# Proteome of the human DIPG cell line SF7761 (1 to 205 of 4100)

SF7761 is a cell line derived from a diffuse intrinsic pontine glioma, a fatal brainstem tumour of children. Unlike cultures grown directly from tumour tissue, it has been immortalized with telomerase. It was grown in serum-free tumour stem medium with EGF, FGF and PDGF, and its lysate was analysed by label-free mass spectrometry after peptide–HLA complexes had been captured by immunoaffinity.

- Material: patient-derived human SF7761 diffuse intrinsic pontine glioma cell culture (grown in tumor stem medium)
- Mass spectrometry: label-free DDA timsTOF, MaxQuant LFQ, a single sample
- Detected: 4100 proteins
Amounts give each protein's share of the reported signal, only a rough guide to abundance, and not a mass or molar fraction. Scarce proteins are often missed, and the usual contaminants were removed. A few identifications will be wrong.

- TUBB2B	22000 ppm
- ACTG1	17000 ppm
- GAPDH	14000 ppm
- MDH2	13000 ppm
- VIM	12000 ppm
- TUBA1A	11000 ppm
- TUBA1B	9000 ppm
- EEF1A1/EEF1A1P5	8100 ppm
- PPIA	6900 ppm
- ENO1	6300 ppm
- ATP5F1B	5800 ppm
- CKB	5700 ppm
- RAN	5600 ppm
- TPI1	5400 ppm
- CANX	5100 ppm
- TUBB	4800 ppm
- MIF	4600 ppm
- HSPB1	4600 ppm
- HSPD1	4400 ppm
- TUBB4B	4400 ppm
- SLC25A6	4100 ppm
- HSP90B1	4000 ppm
- PFN1	3700 ppm
- HSPA8	3600 ppm
- H2BC9/H2BC18/H2BC14/…	3600 ppm
- RPSA	3500 ppm
- HSPA5	3500 ppm
- H2AC14/H2AC12/H2AC11/…	3500 ppm
- NES	3400 ppm
- PDIA6	3400 ppm
- PRDX2	3300 ppm
- PDIA4	3100 ppm
- GSTP1	3100 ppm
- ALDOA	3000 ppm
- ACTB	2900 ppm
- HSP90AA1	2900 ppm
- VDAC2	2900 ppm
- PKM	2900 ppm
- YWHAE	2800 ppm
- PDIA3	2800 ppm
- IDH2	2800 ppm
- ATP5F1A	2700 ppm
- CALR	2500 ppm
- HNRNPK	2500 ppm
- VDAC1	2500 ppm
- PGK1	2400 ppm
- HMGB1	2400 ppm
- HNRNPD	2400 ppm
- SLC25A3	2400 ppm
- PHB2	2400 ppm
- TUBB3	2300 ppm
- CSE1L	2300 ppm
- CFL1	2300 ppm
- ANXA5	2300 ppm
- DLD	2100 ppm
- HSP90AB1	2100 ppm
- MSN	2100 ppm
- PRDX6	2000 ppm
- ATP5MG	2000 ppm
- P4HB	2000 ppm
- FABP7	1900 ppm
- LDHB	1900 ppm
- RTN4	1900 ppm
- IDH1	1900 ppm
- H3-3A	1900 ppm
- EEF2	1900 ppm
- SERPINH1	1900 ppm
- CYB5R3	1900 ppm
- RPN1	1900 ppm
- ALDH3A2	1800 ppm
- SLC25A13	1800 ppm
- GANAB	1800 ppm
- HSPE1	1800 ppm
- PPIB	1800 ppm
- NME2/NME2P1	1800 ppm
- HADHA	1700 ppm
- PGAM1	1700 ppm
- HDGF	1700 ppm
- ATP5MF	1700 ppm
- PHB1	1700 ppm
- TAGLN2	1700 ppm
- SRSF3	1700 ppm
- TKT	1700 ppm
- ACTN4	1600 ppm
- LGALS1	1600 ppm
- CLIC1	1600 ppm
- CLTC	1600 ppm
- CS	1600 ppm
- HNRNPU	1600 ppm
- MACF1	1600 ppm
- UCHL1	1600 ppm
- ATP5PO	1600 ppm
- DDX39B	1600 ppm
- HSPA9	1600 ppm
- CYCS	1500 ppm
- NPM1	1500 ppm
- HADH	1500 ppm
- NME1	1500 ppm
- LMNA	1500 ppm
- HNRNPA2B1	1400 ppm
- UBA1	1400 ppm
- RHOA	1400 ppm
- EEF1G	1400 ppm
- HADHB	1400 ppm
- GLUD1	1400 ppm
- SHMT2	1400 ppm
- HNRNPA1/HNRNPA1L2	1400 ppm
- RPS27A	1400 ppm
- PTBP1	1400 ppm
- NIPSNAP2	1300 ppm
- RPS10	1300 ppm
- TMCO1	1300 ppm
- GGH	1300 ppm
- H4C1	1300 ppm
- UQCRC1	1300 ppm
- H2AC21	1300 ppm
- SLC3A2	1300 ppm
- HIBADH	1300 ppm
- NONO	1300 ppm
- UQCRC2	1300 ppm
- LAMP2	1300 ppm
- SLC25A11	1200 ppm
- VCP	1200 ppm
- YWHAZ	1200 ppm
- STMN1	1200 ppm
- PLOD3	1200 ppm
- PCBP1	1200 ppm
- PRCP	1200 ppm
- GDI1	1200 ppm
- CTSD	1200 ppm
- PRKCSH	1200 ppm
- GPI	1200 ppm
- NIPSNAP1	1200 ppm
- ATP5PD	1200 ppm
- RPLP0/RPLP0P6	1100 ppm
- XRCC6	1100 ppm
- GARS1	1100 ppm
- MGST3	1100 ppm
- ECH1	1100 ppm
- CTSC	1100 ppm
- ACAT1	1100 ppm
- PON2	1100 ppm
- NAP1L1	1100 ppm
- DPYSL2	1100 ppm
- HNRNPH1	1100 ppm
- TXNDC5	1100 ppm
- EIF4A1	1100 ppm
- SFPQ	1100 ppm
- HYOU1	1100 ppm
- SLC25A1	1100 ppm
- HMGB2	1000 ppm
- PRDX1	1000 ppm
- TUFM	1000 ppm
- RO60	1000 ppm
- ARPC4	1000 ppm
- GOT2	1000 ppm
- CYC1	1000 ppm
- ANXA6	1000 ppm
- LGALS3	1000 ppm
- CCT3	1000 ppm
- H2BC17/H2BC21/H2BC3	1000 ppm
- ATP5F1C	1000 ppm
- RAB7A	1000 ppm
- VDAC3	990 ppm
- MPC2	970 ppm
- TXN	960 ppm
- FSCN1	950 ppm
- PPA1	950 ppm
- RPN2	940 ppm
- HNRNPL	940 ppm
- TMPO	930 ppm
- FASN	930 ppm
- GDI2	930 ppm
- CCT2	930 ppm
- PCBP2	930 ppm
- SNRPD3	920 ppm
- PEBP1	910 ppm
- SEPTIN2	910 ppm
- RPL5	900 ppm
- TMEM14C	900 ppm
- TPP1	900 ppm
- MT-CO2	900 ppm
- XRCC5	900 ppm
- HSD17B10	890 ppm
- ARF1	880 ppm
- RPS7	880 ppm
- ARPC3	870 ppm
- GTF2I	870 ppm
- LIPA	850 ppm
- GNS	850 ppm
- DDOST	850 ppm
- KPNB1	850 ppm
- MFGE8	840 ppm
- MYL6	840 ppm
- MAP2K1	840 ppm
- ACTR1A	830 ppm
- SNRPE	830 ppm
- RPL3	830 ppm
- DYNC1H1	830 ppm
- EIF5A/EIF5AL1	820 ppm
- PRDX3	820 ppm
- FLOT2	820 ppm
- PSMD7	820 ppm
- CCT4	820 ppm
- PRDX4	810 ppm

Tubulins, actin and vimentin lead the list, together with brain-type creatine kinase (CKB), and the neural progenitor marker nestin is also abundant, in keeping with a neural progenitor-like glioma line. ER folding machinery, including BiP, endoplasmin, calreticulin and several protein disulfide isomerases, is also well represented.